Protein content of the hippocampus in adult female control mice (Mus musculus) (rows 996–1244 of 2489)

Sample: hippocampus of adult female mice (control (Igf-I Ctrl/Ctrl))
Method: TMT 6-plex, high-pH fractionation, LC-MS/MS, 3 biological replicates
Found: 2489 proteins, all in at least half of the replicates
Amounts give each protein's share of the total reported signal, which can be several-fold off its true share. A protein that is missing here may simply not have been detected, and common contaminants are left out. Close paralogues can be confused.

Glutaredoxin-3 (Glrx3) [120 ppm]
Cytochrome c oxidase subunit 7B, mitochondrial (Cox7b) [120 ppm]
Cullin-3 (Cul3) [120 ppm]
NADH dehydrogenase [ubiquinone] 1 beta subcomplex subunit 1 (Ndufb1) [120 ppm]
Catenin delta-2 (Ctnnd2) [120 ppm]
Hydroxyacylglutathione hydrolase, mitochondrial (Hagh) [120 ppm]
Hypoxia up-regulated protein 1 (Hyou1) [120 ppm]
Vacuolar protein sorting-associated protein 26B (Vps26b) [120 ppm]
Leucine carboxyl methyltransferase 1 (Lcmt1) [120 ppm]
Hyaluronan and proteoglycan link protein 2 (Hapln2) [120 ppm]
Ornithine aminotransferase, mitochondrial (Oat) [120 ppm]
Nitric oxide synthase 1 (Nos1) [120 ppm]
Glycerol-3-phosphate phosphatase (Pgp) [120 ppm]
Myotrophin (Mtpn) [120 ppm]
Histidine--tRNA ligase, cytoplasmic (Hars1) [120 ppm]
Myelin-associated glycoprotein (Mag) [120 ppm]
Alpha-1,3/1,6-mannosyltransferase ALG2 (Alg2) [120 ppm]
MICOS complex subunit Mic25 (Chchd6) [120 ppm]
SLIT-ROBO Rho GTPase-activating protein 3 (Srgap3) [120 ppm]
Cleavage and polyadenylation specificity factor subunit 5 (Nudt21) [120 ppm]
Microtubule-associated protein 1 light chain 3 beta (Map1lc3b) [120 ppm]
Nuclear transport factor 2 (Nutf2) [120 ppm]
Eukaryotic translation initiation factor 4E (Eif4e) [120 ppm]
KH domain-containing, RNA-binding, signal transduction-associated protein 1 (Khdrbs1) [120 ppm]
Cytoplasmic dynein 1 light intermediate chain 2 (Dync1li2) [110 ppm]
CDGSH iron-sulfur domain-containing protein 1 (Cisd1) [110 ppm]
Glycogen synthase kinase-3 beta (Gsk3b) [110 ppm]
Protein EFR3 homolog B (Efr3b) [110 ppm]
m7GpppX diphosphatase (Dcps) [110 ppm]
Cullin-2 (Cul2) [110 ppm]
MAP6 domain-containing protein 1 (Map6d1) [110 ppm]
Endoplasmic reticulum resident protein 29 (Erp29) [110 ppm]
CAP-Gly domain-containing linker protein 2 (Clip2) [110 ppm]
Acyl-protein thioesterase 2 (Lypla2) [110 ppm]
ELAV-like protein 1 (Elavl1) [110 ppm]
Na(+)/H(+) exchange regulatory cofactor NHE-RF1 (Nherf1) [110 ppm]
Glutathione S-transferase LANCL1 (Lancl1) [110 ppm]
Neuronal pentraxin receptor (Nptxr) [110 ppm]
Metabotropic glycine receptor (Gpr158) [110 ppm]
Protein O-GlcNAcase (Oga) [110 ppm]
Myelin expression factor 2 (Myef2) [110 ppm]
Proteasome subunit alpha type-2 (Psma2) [110 ppm]
Calcyclin-binding protein (Cacybp) [110 ppm]
Adenosine 5'-monophosphoramidase HINT2 (Hint2) [110 ppm]
Serine/threonine-protein phosphatase PP1-beta catalytic subunit (Ppp1cb) [110 ppm]
Capping protein inhibiting regulator of actin like (Cracdl) [110 ppm]
Importin-7 (Ipo7) [110 ppm]
Prothymosin alpha (Ptma) [110 ppm]
Sorting nexin-27 (Snx27) [110 ppm]
26S proteasome non-ATPase regulatory subunit 5 (Psmd5) [110 ppm]
Palmitoyl-protein thioesterase 1 (Ppt1) [110 ppm]
Dual specificity calcium/calmodulin-dependent 3',5'-cyclic nucleotide phosphodiesterase 1A (Pde1a) [110 ppm]
Sodium/potassium/calcium exchanger 2 (Slc24a2) [110 ppm]
Alpha-endosulfine (Ensa) [110 ppm]
Large ribosomal subunit protein eL13 (Rpl13) [110 ppm]
Vesicular inhibitory amino acid transporter (Slc32a1) [110 ppm]
SEC14-like protein 2 (Sec14l2) [110 ppm]
Ras-related protein Rab-1B (Rab1b) [110 ppm]
Contactin-associated protein-like 2 (Cntnap2) [110 ppm]
EF-hand domain-containing protein D2 (Efhd2) [110 ppm]
Adenylate cyclase type 9 (Adcy9) [110 ppm]
3-hydroxyisobutyrate dehydrogenase, mitochondrial (Hibadh) [110 ppm]
EH domain-containing protein 1 (Ehd1) [110 ppm]
Mitochondrial Rho GTPase 1 (Rhot1) [110 ppm]
Early endosome antigen 1 (Eea1) [110 ppm]
Polypyrimidine tract-binding protein 2 (Ptbp2) [110 ppm]
Programmed cell death protein 5 (Pdcd5) [110 ppm]
Protein NDRG4 (Ndrg4) [110 ppm]
Late secretory pathway protein AVL9 homolog (Avl9) [110 ppm]
RuvB-like 1 (Ruvbl1) [100 ppm]
Syntaxin-binding protein 5-like (Stxbp5l) [100 ppm]
Farnesyl pyrophosphate synthase (Fdps) [100 ppm]
F-box only protein 2 (Fbxo2) [100 ppm]
Large ribosomal subunit protein P1 (Rplp1) [100 ppm]
Small COPII coat GTPase SAR1A (Sar1a) [100 ppm]
Ras-related protein Ral-A (Rala) [100 ppm]
Histone H2A type 1-N (Hist1h2an/H2ac11/H2ac15/…) [100 ppm]
Rab3 GTPase-activating protein non-catalytic subunit (Rab3gap2) [100 ppm]
Endoplasmic reticulum resident protein 44 (Erp44) [100 ppm]
WD repeat-containing protein 37 (Wdr37) [100 ppm]
Noelin (Olfm1) [100 ppm]
NADPH--cytochrome P450 reductase (Por) [100 ppm]
GTP-binding protein Di-Ras2 (Diras2) [100 ppm]
Thioredoxin domain-containing protein 17 (Txndc17) [100 ppm]
4-trimethylaminobutyraldehyde dehydrogenase (Aldh9a1) [100 ppm]
Proteasome subunit beta type-4 (Psmb4) [100 ppm]
Galectin-1 (Lgals1) [100 ppm]
Myosin regulatory light chain 12B (Myl12b/Myl9) [100 ppm]
Protein lin-7 homolog C (Lin7c) [100 ppm]
Rho guanine nucleotide exchange factor 7 (Arhgef7) [100 ppm]
Small ribosomal subunit protein uS12 (Rps23) [100 ppm]
Serine protease inhibitor A3K (Serpina3k) [100 ppm]
Receptor expression-enhancing protein (Reep5) [100 ppm]
Staphylococcal nuclease domain-containing protein 1 (Snd1) [100 ppm]
Exportin-1 (Xpo1) [99 ppm]
Ubiquitin carboxyl-terminal hydrolase 7 (Usp7) [99 ppm]
Putative phospholipase B-like 2 (Plbd2) [99 ppm]
Glucose-6-phosphate 1-dehydrogenase X (G6pdx) [99 ppm]
Core histone macro-H2A.1 (Macroh2a1) [99 ppm]
Radixin (Rdx) [99 ppm]
Aflatoxin B1 aldehyde reductase member 2 (Akr7a2) [98 ppm]
Scaffold attachment factor B1 (Safb) [98 ppm]
Erlin-2 (Erlin2) [98 ppm]
Polyadenylate-binding protein (Pabpc4) [97 ppm]
Ras-related protein Rab-3B (Rab3b) [97 ppm]
Transportin-2 (Tnpo2) [97 ppm]
Serine/threonine-protein kinase DCLK1 (Dclk1) [97 ppm]
Eukaryotic translation initiation factor 3 subunit J-A (Eif3j1/Eif3j2) [97 ppm]
Caytaxin (Atcay) [97 ppm]
Coatomer subunit alpha (Copa) [97 ppm]
Protein SCAI (Scai) [96 ppm]
Peptidyl-prolyl cis-trans isomerase F, mitochondrial (Ppif) [96 ppm]
26S proteasome regulatory subunit 10B (Psmc6) [96 ppm]
Translin (Tsn) [96 ppm]
Large ribosomal subunit protein uL5 (Rpl11) [96 ppm]
Aquaporin-4 (Aqp4) [96 ppm]
Glutathione hydrolase 7 (Ggt7) [95 ppm]
Inactive phospholipase C-like protein 1 (Plcl1) [95 ppm]
Rho-related GTP-binding protein RhoG (Rhog) [95 ppm]
Arf-GAP domain and FG repeat-containing protein 1 (Agfg1) [95 ppm]
Large ribosomal subunit protein eL38 (Rpl38) [95 ppm]
Deubiquitinating protein VCPIP1 (Vcpip1) [94 ppm]
Proteasome subunit alpha type-5 (Psma5) [94 ppm]
General vesicular transport factor p115 (Uso1) [94 ppm]
Hepatoma-derived growth factor-related protein 3 (Hdgfl3) [94 ppm]
Prefoldin subunit 3 (Vbp1) [93 ppm]
Alpha-actinin-2 (Actn2) [93 ppm]
E3 ubiquitin-protein ligase NEDD4-like (Nedd4l) [93 ppm]
Membrane-associated phosphatidylinositol transfer protein 1 (Pitpnm1) [93 ppm]
Protein disulfide-isomerase A6 (Pdia6) [93 ppm]
NADH dehydrogenase [ubiquinone] 1 alpha subcomplex subunit 13 (Ndufa13) [92 ppm]
Protein disulfide-isomerase A4 (Pdia4) [92 ppm]
Protein tweety homolog 1 (Ttyh1) [92 ppm]
Cell adhesion molecule 4 (Cadm4) [92 ppm]
PC4 and SFRS1-interacting protein (Psip1) [92 ppm]
Protein unc-13 homolog A (Unc13a) [92 ppm]
Kinesin light chain 1 (Klc1) [92 ppm]
Amine oxidase [flavin-containing] A (Maoa) [92 ppm]
Secretogranin-1 (Chgb) [92 ppm]
Glutaredoxin-1 (Glrx) [92 ppm]
Neurosecretory protein VGF (Vgf) [91 ppm]
Large ribosomal subunit protein uL18 (Rpl5) [91 ppm]
Protein SGT1 homolog (Sugt1) [91 ppm]
Regulator of G-protein signaling 14 (Rgs14) [91 ppm]
Acyl carrier protein, mitochondrial (Ndufab1) [91 ppm]
Hippocalcin-like protein 1 (Hpcal1) [91 ppm]
SEC24 homolog C, COPII coat complex component (Sec24c) [91 ppm]
Propionyl-CoA carboxylase alpha chain, mitochondrial (Pcca) [90 ppm]
Ras-related protein Rab-5B (Rab5b) [90 ppm]
ATP synthase F(0) complex subunit k, mitochondrial (Atp5mk) [90 ppm]
26S proteasome non-ATPase regulatory subunit 1 (Psmd1) [90 ppm]
Acyl-coenzyme A thioesterase THEM4 (Them4) [89 ppm]
F-actin-capping protein subunit alpha-1 (Capza1) [89 ppm]
RNA transcription, translation and transport factor protein (RTRAF) [89 ppm]
Stromal membrane-associated protein 1 (Smap1) [89 ppm]
Serine/arginine-rich splicing factor 6 (Srsf6) [89 ppm]
Saccharopine dehydrogenase-like oxidoreductase (Sccpdh) [89 ppm]
MAP7 domain-containing protein 2 (Map7d2) [89 ppm]
Phosphatidylinositol 4-kinase alpha (Pi4ka) [89 ppm]
Mitochondrial import inner membrane translocase subunit Tim29 (Timm29) [89 ppm]
Small ribosomal subunit protein eS8 (Rps8) [89 ppm]
Serine/arginine-rich splicing factor 2 (Srsf2) [89 ppm]
Dual specificity calcium/calmodulin-dependent 3',5'-cyclic nucleotide phosphodiesterase 1B (Pde1b) [89 ppm]
CD166 antigen (Alcam) [88 ppm]
Mannose-6-phosphate isomerase (Mpi) [88 ppm]
ATP-dependent RNA helicase A (Dhx9) [88 ppm]
Voltage-dependent calcium channel gamma-8 subunit (Cacng8) [88 ppm]
Ras GTPase-activating protein-binding protein 2 (G3bp2) [88 ppm]
BDNF/NT-3 growth factors receptor (Ntrk2) [87 ppm]
Arginine--tRNA ligase, cytoplasmic (Rars1) [87 ppm]
Single-stranded DNA-binding protein, mitochondrial (Ssbp1) [87 ppm]
Poly(rC)-binding protein 2 (Pcbp2) [87 ppm]
Diacylglycerol kinase zeta (Dgkz) [87 ppm]
Flotillin-1 (Flot1) [87 ppm]
Metabotropic glutamate receptor 2 (Grm2) [87 ppm]
Actin-related protein 3B (Actr3b) [87 ppm]
Connector enhancer of kinase suppressor of ras 2 (Cnksr2) [87 ppm]
Ferrochelatase, mitochondrial (Fech) [87 ppm]
U5 small nuclear ribonucleoprotein 200 kDa helicase (Snrnp200) [87 ppm]
Exportin-7 (Xpo7) [86 ppm]
Hepatocyte growth factor-regulated tyrosine kinase substrate (Hgs) [86 ppm]
Bifunctional phosphoribosylaminoimidazole carboxylase/phosphoribosylaminoimidazole succinocarboxamide synthetase (Paics) [86 ppm]
Plexin-A1 (Plxna1) [86 ppm]
Neural cell adhesion molecule 2 (Ncam2) [86 ppm]
Glutamate receptor (Gria3) [86 ppm]
Proteasome activator complex subunit 1 (Psme1) [85 ppm]
Pyridoxal phosphate homeostasis protein (Plpbp) [85 ppm]
BTB/POZ domain-containing protein KCTD12 (Kctd12) [85 ppm]
WD repeat-containing protein 47 (Wdr47) [84 ppm]
3-mercaptopyruvate sulfurtransferase (Mpst) [84 ppm]
Rho GTPase-activating protein 44 (Arhgap44) [84 ppm]
Golgi reassembly-stacking protein 2 (Gorasp2) [84 ppm]
Disks large-associated protein 4 (Dlgap4) [84 ppm]
Proliferation-associated protein 2G4 (Pa2g4) [84 ppm]
Protein SET (Set) [84 ppm]
Ribonuclease inhibitor (Rnh1) [84 ppm]
Ras-related protein Rab-18 (Rab18) [83 ppm]
GrpE protein homolog 1, mitochondrial (Grpel1) [83 ppm]
Sodium-dependent neutral amino acid transporter SLC6A17 (Slc6a17) [83 ppm]
Epidermal growth factor receptor substrate 15-like 1 (Eps15l1) [83 ppm]
Mitochondrial fission 1 protein (Fis1) [83 ppm]
Inositol polyphosphate 1-phosphatase (Inpp1) [83 ppm]
Damage-control phosphatase ARMT1 (Armt1) [82 ppm]
Neurexin-3 (Nrxn3) [82 ppm]
NEDD8-conjugating enzyme Ubc12 (Ube2m) [82 ppm]
Inositol polyphosphate-4-phosphatase type I A (Inpp4a) [82 ppm]
Cytoplasmic dynein 1 intermediate chain 2 (Dync1i2) [82 ppm]
Copine-7 (Cpne7) [82 ppm]
Calpain small subunit 1 (Capns1) [82 ppm]
COP9 signalosome complex subunit 8 (Cops8) [82 ppm]
Mitochondrial import inner membrane translocase subunit Tim10 (Timm10) [82 ppm]
Adapter Sh3bgrl (Sh3bgrl) [82 ppm]
Enoyl-[acyl-carrier-protein] reductase, mitochondrial (Mecr) [82 ppm]
Small ribosomal subunit protein uS11 (Rps14) [82 ppm]
Phospholipid hydroperoxide glutathione peroxidase GPX4 (Gpx4) [82 ppm]
Small ribosomal subunit protein uS9 (Rps16) [81 ppm]
RNA-binding protein FUS (Fus) [81 ppm]
Delta-1-pyrroline-5-carboxylate dehydrogenase, mitochondrial (Aldh4a1) [81 ppm]
NADH dehydrogenase [ubiquinone] 1 beta subcomplex subunit 11, mitochondrial (Ndufb11) [81 ppm]
Serine-threonine kinase receptor-associated protein (Strap) [81 ppm]
Serine/threonine-protein phosphatase 2A 56 kDa regulatory subunit epsilon isoform (Ppp2r5e) [81 ppm]
PEX5-related protein (Pex5l) [81 ppm]
Sorbitol dehydrogenase (Sord) [81 ppm]
Thioredoxin reductase 1, cytoplasmic (Txnrd1) [81 ppm]
Dipeptidyl peptidase 3 (Dpp3) [80 ppm]
Histone-binding protein RBBP4 (Rbbp4) [80 ppm]
Gelsolin (Gsn) [80 ppm]
Ras-related protein Rab-6A (Rab6a) [80 ppm]
Coatomer subunit delta (Arcn1) [80 ppm]
Kinesin-1 heavy chain (Kif5b) [80 ppm]
Neurolysin, mitochondrial (Nln) [80 ppm]
Arf-GAP with GTPase, ANK repeat and PH domain-containing protein 3 (Agap3) [80 ppm]
Dual specificity protein phosphatase 3 (Dusp3) [79 ppm]
Lon protease homolog, mitochondrial (Lonp1) [79 ppm]
Sodium-driven chloride bicarbonate exchanger (Slc4a10) [79 ppm]
Monoglyceride lipase (Mgll) [79 ppm]
Cullin-5 (Cul5) [79 ppm]
ADP-ribosylation factor 5 (Arf5) [79 ppm]
Sorbin and SH3 domain-containing protein 1 (Sorbs1) [79 ppm]
Small ribosomal subunit protein eS21 (Rps21) [79 ppm]
Quinone oxidoreductase (Cryz) [79 ppm]
Cyclin-Y (Ccny/Ccnyl1) [79 ppm]
Prefoldin subunit 1 (Pfdn1) [79 ppm]
ERO1-like protein alpha (Ero1a) [79 ppm, seen in 2 of 3]
DnaJ homolog subfamily B member 6 (Dnajb6) [78 ppm]
Mitochondrial proton/calcium exchanger protein (Letm1) [78 ppm]
Ubiquilin-1 (Ubqln1) [78 ppm]
Synaptotagmin-2 (Syt2) [78 ppm]
Proteasome subunit beta type-3 (Psmb3) [78 ppm]